Ugt8 (2-hydroxyacylsphingosine 1-beta-galactosyltransferase), Mus musculus [Q64676]

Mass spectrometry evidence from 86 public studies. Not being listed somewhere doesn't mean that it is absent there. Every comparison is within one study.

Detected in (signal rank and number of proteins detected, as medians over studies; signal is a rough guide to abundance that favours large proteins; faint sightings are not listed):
• inhibitory forebrain neurons	#320 of 3800 (1 study)
• forebrain excitatory neurons	#1000 of 4700 (1 study)
• sciatic nerve	#1200 of 6400 (5 studies, 210 to 2100)
• cortical GFP-negative cells	#1000 of 3900 (2 studies, 1000 to 1100)
• spermatocytes	#1500 of 7000 (1 study)
• spinal cord	#1300 of 5300 (2 studies, 340 to 2200)
• dorsal root ganglion	#1700 of 7900 (3 studies, 1500 to 2800)
• brainstem	#1300 of 5000 (2 studies, 510 to 2200)
• brain endothelial cells	#1300 of 4900 (4 studies, 1200 to 2400)
• kidney tubules	#1700 of 6100 (2 studies, 1100 to 2200)
• cerebellum	#1900 of 6000 (5 studies, 1400 to 4200)
• mixed forebrain culture	#1600 of 3300 (1 study)
• corpus callosum	#2100 of 5100 (2 studies, 1300 to 2900)
• forebrain	#2600 of 7600 (1 study)
• hippocampus	#2700 of 6700 (8 studies, middle half 2200 to 3300)
• cerebral cortex	#3000 of 7000 (3 studies, 2000 to 4200)
• cortex	#3000 of 6700 (1 study)
• cortical cultures (Mus musculus with Human alphaherpesvirus 1)	#2400 of 4100 (1 study)
• striatum	#3600 of 7800 (3 studies, 2600 to 4000)
• kidney	#3100 of 5800 (7 studies, 1400 to 4300)
• testis	#3900 of 8900 (2 studies, 3400 to 4400)
• prefrontal cortex	#3100 of 5100 (1 study)
• thalamus	#4100 of 8800 (1 study)
• microglia	#3900 of 7000 (5 studies, 2800 to 5700)
• astrocytes	#3700 of 6200 (1 study)
• mini-oocytes	#3700 of 6000 (1 study)
• brain	#3700 of 6000 (19 studies, middle half 2700 to 4300)
• pancreatic epithelial cells	#3600 of 5400 (1 study)
• hypothalamus	#4400 of 7100 (3 studies, 3700 to 4400)
• liver	#4900 of 8100 (2 studies, 4000 to 5900)
• glomeruli	#6100 of 9700 (1 study)

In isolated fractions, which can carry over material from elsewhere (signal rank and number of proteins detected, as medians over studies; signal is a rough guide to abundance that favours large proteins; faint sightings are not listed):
• brain, myelin	#480 of 1600 (1 study)
• inferior colliculus, synaptosome-enriched P2 fraction	#1300 of 4700 (1 study)

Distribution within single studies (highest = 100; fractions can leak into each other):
• kidney 100, brain 86, liver 21
• cerebellum 100, hippocampus 69, cerebral cortex 48
• brain 100, kidney 68, liver 33
• sciatic nerve 100, dorsal spinal cord 75, dorsal root ganglion 41

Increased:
• 4 weeks vs 1 week of age — brain of C57BL/6J mice — 4.7× (n=9)
• 4 weeks vs 1 week of age — kidney of C57BL/6J mice — 2.4× (n=10)
• Cln3Δex7/8 homozygous vs control, at 12 months of age — acutely isolated (CD11b MACS) microglia from mice — 2.7× (n=4)
• postnatal day 5 vs day 2 — oocytes isolated from mouse ovaries — quantified only in P5 (n=6)
• postnatal day 10 vs day 5 — oocytes isolated from mouse ovaries — 3.1× (n=6)
• round spermatids vs late diplotene spermatocytes — sorted male germ cells from mouse testis — quantified only in Round spermatids (n=3)
• zygotene vs leptotene spermatocytes — sorted male germ cells from mouse testis — 3.3× (n=3)

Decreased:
• 8 weeks vs 4 weeks of age — brain of C57BL/6J mice — 1.6× (n=10)
• 10 months vs 1 month old, wild type — crude synaptic vesicle fraction from brains of mice — 3× (n=3)
• Pex2 knockout vs control — brainstem of 10-day-old mice — 2.2× (n=5)
• Pex2 knockout vs control — cerebellum of 10-day-old mice — 2.2× (n=5)
• 7-nitroindazole vs untreated, in Cntnap2 knockout — cerebral cortex of 6-week-old male mice — 1.8× (n=4)
• sepsis-associated acute kidney injury vs sepsis without kidney injury, both 24 h after LPS — kidney of adult male C57BL/6 mice — 1.5× (n=6)
• postnatal day 15 vs day 10 — oocytes isolated from mouse ovaries — 3.7× (n=6)
• postnatal day 21 vs day 15 — oocytes isolated from mouse ovaries — quantified only in P15 (n=6)
• 14-week-old vs 4-week-old females — sciatic nerve of C57BL/6J mice — 3.5× (n=3)
• spared nerve injury vs sham surgery, 7 days after — sciatic nerve of 4-week-old male mice — 1.8× (n=6)
• spared nerve injury vs sham surgery, 14 days after — sciatic nerve of 4-week-old male mice — 2.3× (n=6)
• early pachytene vs zygotene spermatocytes — sorted male germ cells from mouse testis — 2.1× (n=3)
• Stra8-Cre Rnu11 (U11 snRNA) knockout vs control — testes of postnatal day 14 mice — 1.6× (n=3)

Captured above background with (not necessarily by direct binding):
• PSD95-TurboID in stratum oriens vs control TurboID — biotinylated proteins captured from hippocampal CA1 of mice — 2.4× (n=4)
• B2 SINE 5' fragment RNA pull-down vs biotin-only pull-down — sciatic nerve axoplasm of mice, pulled down with biotinylated RNA — 3.6× (n=3)
• B2 SINE 3' fragment RNA pull-down vs biotin-only pull-down — sciatic nerve axoplasm of mice, pulled down with biotinylated RNA — 3.2× (n=3)

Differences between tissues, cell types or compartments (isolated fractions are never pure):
• isolated brain endothelial cells vs full brain tissue — Mus musculus — 2.6× higher (n=4)
• dorsal spinal cord vs dorsal root ganglia — Mus musculus — 1.8× higher (n=6)
• kidney vs brain — Mus musculus — 1.5× lower (n=2)
• liver vs brain — Mus musculus — 4.1× lower (n=2)
• liver vs brain — Mus musculus — 3× lower (n=2)